thioredoxin domain-containing protein (TGGT1_247350) in Toxoplasma gondii

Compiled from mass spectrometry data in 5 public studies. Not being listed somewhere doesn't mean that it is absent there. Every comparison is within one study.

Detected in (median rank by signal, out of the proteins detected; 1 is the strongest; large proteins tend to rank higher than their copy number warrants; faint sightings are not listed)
- cultured cells	rank 160 of 2600 (1 study)
- tachyzoites	rank 280 of 4400 (3 studies, 250 to 760)

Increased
- Toxoplasma gondii infection vs uninfected [cultured human cells]: quantified only in infected (n=6)